**Oryza sativa Os04g0444600 – OSJNBa0027P08.4 protein [Q7X5X9]**

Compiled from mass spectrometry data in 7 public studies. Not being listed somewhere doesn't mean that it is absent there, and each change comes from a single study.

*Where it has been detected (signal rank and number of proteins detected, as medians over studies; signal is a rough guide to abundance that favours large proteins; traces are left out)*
leaf; no. 580 of 7700 (4 studies, 450 to 2100)
seedling; no. 440 of 4200 (1 study)
seed; no. 580 of 6000 (1 study)
shoot (Oryza sativa with Rhizoctonia solani); no. 640 of 4300 (1 study)
shoot; no. 650 of 4300 (1 study)
cultured cells; no. 1300 of 1900 (1 study)

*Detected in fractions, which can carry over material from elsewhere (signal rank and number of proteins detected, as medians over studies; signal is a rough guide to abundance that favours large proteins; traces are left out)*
shoot, extracellular vesicles; no. 950 of 3900 (1 study)